rpl2-A – Large ribosomal subunit protein uL2cz/uL2cy in Arabidopsis thaliana

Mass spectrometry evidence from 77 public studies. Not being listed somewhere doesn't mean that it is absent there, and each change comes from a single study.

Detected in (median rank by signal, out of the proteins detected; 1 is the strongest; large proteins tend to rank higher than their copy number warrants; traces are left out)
  shoot  no. 250 of 4100 (4 studies, 190 to 400)
  seedling (Arabidopsis thaliana with Actinacidiphila bryophytorum)  no. 300 of 2400 (1 study)
  seedling (Arabidopsis thaliana with Actinacidiphila cocklensis)  no. 310 of 2400 (1 study)
  leaf  no. 300 of 2100 (17 studies, middle half 260 to 360)
  seedling  no. 400 of 3800 (21 studies, middle half 290 to 710)
  whole plant  no. 550 of 4600 (5 studies, 97 to 690)
  rosette  no. 550 of 2500 (5 studies, 74 to 890)
  seed  no. 1600 of 7800 (1 study)
  mature pollen  no. 1300 of 3700 (1 study)
  leaf epidermis (Arabidopsis thaliana with Fusarium graminearum)  no. 1500 of 3600 (1 study)
  leaf epidermis  no. 1900 of 3700 (1 study)
  cultured cells  no. 1900 of 2800 (1 study)
  cell suspension culture  no. 3100 of 4800 (1 study)

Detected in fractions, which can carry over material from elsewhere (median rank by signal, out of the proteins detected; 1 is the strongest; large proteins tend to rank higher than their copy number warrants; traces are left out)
  leaf, cell wall  no. 33 of 2300 (1 study)
  leaf, thylakoid BN-PAGE band 1  no. 32 of 460 (1 study)
  leaf, thylakoid BN-PAGE band 2  no. 40 of 440 (1 study)
  leaf, membranes  no. 120 of 2000 (2 studies, 94 to 140)
  leaf, thylakoid BN-PAGE band 3  no. 54 of 380 (1 study)
  seed, monosomes  no. 270 of 6300 (1 study)
  leaf nuclei, nuclear extract  no. 190 of 1600 (1 study)
  shoot, thylakoids  no. 250 of 2600 (1 study)
  leaf, thylakoid membranes  no. 170 of 1100 (3 studies, 110 to 210)
  leaf, chloroplasts  no. 210 of 1400 (1 study)
  thylakoid, stroma lamellae  no. 120 of 410 (1 study)
  inflorescence, nuclei-enriched extract  no. 370 of 3200 (1 study)
  cotyledon, soluble fraction  no. 310 of 1800 (1 study)
  chloroplasts  no. 500 of 3700 (1 study)
  leaf, ammonium sulfate fraction  no. 340 of 1300 (1 study)
  seed, polysomes  no. 1500 of 5300 (1 study)

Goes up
  combined high light and chilling stress (72 h) vs control conditions, in Col-0, in rosette leaves of Arabidopsis thaliana Col-0 plants: quantified only in Col-0 stress (n=3)
  48 h vs 26 h after imbibition, in seeds of Arabidopsis thaliana Col-0: 4x (n=3)
  72 h vs 48 h after imbibition, in seeds of Arabidopsis thaliana Col-0: 2.6x (n=3)
  clpc1 mutant vs wild type, in seedlings of Arabidopsis thaliana Col-0: 1.6x (n=3)
  24 h white light vs 0 h (etiolated), in whole seedlings of Arabidopsis thaliana Col-0 grown 3 days in the dark: 6x (n=3)
  48 h white light vs 0 h (etiolated), in whole seedlings of Arabidopsis thaliana Col-0 grown 3 days in the dark: 9.3x (n=3)
  72 h white light vs 0 h (etiolated), in whole seedlings of Arabidopsis thaliana Col-0 grown 3 days in the dark: 10x (n=3)
  96 h white light vs 0 h (etiolated), in whole seedlings of Arabidopsis thaliana Col-0 grown 3 days in the dark: 9.8x (n=3)
  light-grown vs dark-grown, in Arabidopsis thaliana cell suspension cultures: 2x (n=4)

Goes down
  simultaneous copper and iron deficiency vs control, in rosette leaves of hydroponically grown Arabidopsis thaliana Col-0 plants: 1.6x (n=4)
  Cvi-0 vs Col-0, imbibed seeds, monosomal fraction, in seeds of Arabidopsis thaliana accession Cvi-0 vs seeds of Arabidopsis thaliana accession Col-0: 13x (n=3)
  bpg2-2 mutant vs wild type, in 3-day-old Arabidopsis thaliana seedlings: 1.7x (n=3)
  bpg2 mutant with heterozygous uS10c deletion vs wild type, in 3-day-old Arabidopsis thaliana seedlings: 4.7x (n=3)
  150 mM NaCl for 2 days vs untreated, in Col-0, in seedlings of Arabidopsis thaliana Col-0: 4.3x (n=3)
  150 mM NaCl for 2 days vs untreated, in bes1-D, in seedlings of Arabidopsis thaliana bes1-D mutant: 5.2x (n=3)
  lincomycin vs untreated, in Col-0, in 6-day-old Arabidopsis thaliana Col-0 seedlings: 69x (n=3)
  lincomycin vs untreated, in gun1-102 mutant, in 6-day-old Arabidopsis thaliana gun1-102 mutant seedlings: 14x (n=3)
  var1-1 mutant vs wild type, under cold stress at 12 °C, in whole Arabidopsis thaliana plants: 3.1x (n=3)
  nitrogen starvation vs control with nitrogen, in Arabidopsis thaliana Col-0 plants: 2.3x (n=4)
  nitrogen starvation vs control with nitrogen, in atg5 knockout, in Arabidopsis thaliana plants: 4x (n=4)
  nitrogen starvation vs control with nitrogen, in atg7 knockout, in Arabidopsis thaliana plants: 4.3x (n=4)
  nitrogen starvation vs control with nitrogen, in atg8 nine-gene mutant, in Arabidopsis thaliana plants: 2.8x (n=4)

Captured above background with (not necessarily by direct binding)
  SPL-GFP anti-GFP pull-down vs input, in anti-GFP pull-downs from nuclear extracts of induced inflorescences of Arabidopsis thaliana pSPL:SPL-GFP pAP1:AP1-GR ap1 cal plants at 9 days after induction vs nuclear extracts of induced inflorescences of Arabidopsis thaliana pSPL:SPL-GFP pAP1:AP1-GR ap1 cal plants at 9 days after induction: 3.6x (n=4)
  FUL-GFP pull-down vs control anti-GFP IP without FUL-GFP, in anti-GFP immunoprecipitates from nuclei of inflorescence meristems of Arabidopsis thaliana 35S:AP1-GR ap1 cal plants: quantified only in IM FUL-GFP IP (n=2)
  YFP-RH3 pull-down vs untransformed control, Pst DC3000 hrcC- inoculated, in anti-GFP pull-downs from leaves of adult Arabidopsis thaliana plants inoculated with Pseudomonas syringae pv. tomato DC3000 hrcC-: 4x (n=3)
  TML-GFP pull-down vs Col-0 control pull-down, in anti-GFP pull-downs from 5-day-old Arabidopsis thaliana seedlings: 2.3x (n=3)
  TML-AP-2μ-linker-GFP pull-down vs Col-0 control pull-down, in anti-GFP pull-downs from 5-day-old Arabidopsis thaliana seedlings: 2.6x (n=3)
  ERC1-TurboID pull-down vs TurboID alone, in streptavidin pull-downs of biotinylated proteins from Arabidopsis thaliana seedlings expressing TurboID: 3.1x (n=3)
  m7GTP cap pull-down vs blank agarose bead control, TuMV-infected, in m7GTP cap pull-downs from whole wild-type Col-0 Arabidopsis thaliana plants vs blank agarose bead pull-downs from whole wild-type Col-0 Arabidopsis thaliana plants: quantified only in WT TuMV cap (n=2)
  m7GTP cap pull-down vs blank agarose bead control, mock-inoculated, in m7GTP cap pull-downs from whole eif4e1 knockout Arabidopsis thaliana plants vs blank agarose bead pull-downs from whole eif4e1 knockout Arabidopsis thaliana plants: 8.8x (n=2)